# PE 40:8

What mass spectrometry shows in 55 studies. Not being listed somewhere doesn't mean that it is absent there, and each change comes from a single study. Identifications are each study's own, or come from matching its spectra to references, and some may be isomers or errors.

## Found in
  liver (Mus musculus) — 12 studies
  blood plasma (Homo sapiens) — 6 studies
  skeletal muscle (Mus musculus) — 3 studies
  retina (Mus musculus) — 3 studies
  blood plasma (Mus musculus) — 3 studies
  blood serum (Homo sapiens) — 2 studies
  Huh-7 Lok cells (Homo sapiens) — 2 studies
  kidney (Mus musculus) — 2 studies
  sciatic nerve (Mus musculus) — 2 studies
  heart (Mus musculus) — 2 studies
  brain (Mus musculus) — 2 studies
  eggs (Aedes albopictus) — 1 study
  skeletal muscle (Danio rerio) — 1 study
  urine (Homo sapiens) — 1 study
  Huh7 cells (Homo sapiens) — 1 study
  GSC 8-11 cells (Homo sapiens) — 1 study
  pancreatic cyst fluid (Homo sapiens) — 1 study
  skeletal muscle (Homo sapiens) — 1 study
  muscle (Homo sapiens) — 1 study
  BT-549 cells (Homo sapiens) — 1 study
  prostate (Homo sapiens) — 1 study
  22Rv1 cells (Homo sapiens) — 1 study
  umbilical cord blood plasma (Homo sapiens) — 1 study
  cord blood plasma (Homo sapiens) — 1 study
  brain organoids (Homo sapiens) — 1 study
  frontal cortex (Homo sapiens) — 1 study
  adrenal gland (Mus musculus) — 1 study
  brown adipose tissue (Mus musculus) — 1 study
  small intestine (Mus musculus) — 1 study
  white adipose tissue (Mus musculus) — 1 study
  dorsal root ganglion (Mus musculus) — 1 study
  epididymal adipose tissue (Mus musculus) — 1 study
  cerebral cortex (Mus musculus) — 1 study
  lung airways (Mus musculus) — 1 study
  CH12 cells (Mus musculus) — 1 study
  lung (Mus musculus) — 1 study
  lung (Mus musculus with Mycobacterium tuberculosis) — 1 study
  spinal cord (Mus musculus) — 1 study
  blood serum (Mus musculus) — 1 study
  mPDAC1 cells (Mus musculus) — 1 study
  pancreatic cancer cells (Mus musculus) — 1 study
  blood plasma (Rattus norvegicus) — 1 study
  supraspinatus muscle (Rattus norvegicus) — 1 study
  distal colon (Rattus norvegicus) — 1 study
  colon (Rattus norvegicus) — 1 study
  intestinal neoplasm (Rattus norvegicus) — 1 study
  gastrocnemius muscle (Rattus norvegicus) — 1 study
  heart (Rattus norvegicus) — 1 study
  kidney (Rattus norvegicus) — 1 study
  lung (Rattus norvegicus) — 1 study
  liver (Rattus norvegicus) — 1 study
  cultured cells (Trypanosoma brucei brucei) — 1 study

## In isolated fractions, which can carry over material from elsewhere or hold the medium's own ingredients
  corpus luteum, lipid droplets (Bos taurus) — 1 study
  frontal cortex, extracellular vesicles (Homo sapiens) — 1 study
  skeletal muscle, mitochondria (Mus musculus) — 1 study
  gastrocnemius muscle, mitochondria (Rattus norvegicus) — 1 study

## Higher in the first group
  db/db diabetic vs db/m control, in blood plasma of mice: 2.2-fold (n=5)
  myriocin vs no myriocin, both on trans-unsaturated high-fat diet, in blood plasma of Ldlr-/- mice fed a high-fat diet enriched in trans unsaturated fatty acids: 5.5-fold (n=10)
  eleostearic acid (25 µM, 8 h) vs vehicle, both with non-targeting siRNA, in human BT-549 breast cancer cells: 2.4-fold (n=3)
  eleostearic acid (25 µM, 8 h) vs vehicle, both with ACSL1 siRNA, in human BT-549 breast cancer cells: 2.6-fold (n=3)
  12 weeks after Mycobacterium tuberculosis infection vs uninfected, in lung of adult female BALB/c mice: 1.5-fold (n=5)
  alpha-eleostearic acid (50 uM, 24 h) vs vehicle, in RPMI, in mouse pancreatic ductal adenocarcinoma mPDAC1 cells cultured in RPMI: 4.1-fold (n=3)
  alpha-eleostearic acid (50 uM, 24 h) vs vehicle, in TIFM, in mouse pancreatic ductal adenocarcinoma mPDAC1 cells cultured in tumor interstitial fluid medium (TIFM): 12-fold (n=3)
  alpha-eleostearic acid (50 uM, 24 h) vs vehicle, in TIFM plus arginine, in mouse pancreatic ductal adenocarcinoma mPDAC1 cells cultured in TIFM supplemented with arginine (1.149 mM): 11-fold (n=3)
  tung oil-BSA vs fatty acid-free BSA, cells in TIFM, in mouse mPDAC1 pancreatic cancer cells cultured in TIFM (tumor interstitial fluid medium): 4.9-fold (n=3)

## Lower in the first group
  CHCHD10 S55L mutant vs wild type, both on control diet, in heart of 75-day-old mice: 3.5-fold (n=8)
  intermittent fasting vs ad libitum feeding, in wild-type mice, in liver of adult mice: 1.7-fold (n=4)
  Cre-positive (Myrf loss) vs Cre-negative, 12 weeks after tamoxifen, in spinal cord of Plp1-iCKO-Myrf mice: 2.8-fold (n=5)
  Cre-positive (Myrf loss) vs Cre-negative, 18 weeks after tamoxifen, in spinal cord of Plp1-iCKO-Myrf mice: 2.4-fold (n=8)
  Cre-positive (Myrf loss) vs Cre-negative, 24 weeks after tamoxifen, in spinal cord of Plp1-iCKO-Myrf mice: 2.4-fold (n=3)
  30 days after rotator cuff tear vs before tear, in left supraspinatus muscle of rats: 1.7-fold (n=5)
  60 days after rotator cuff tear vs before tear, in left supraspinatus muscle of rats: 1.8-fold (n=5)
  10 days after rotator cuff tear vs before tear, in left supraspinatus muscle of rats: 2.8-fold (n=5)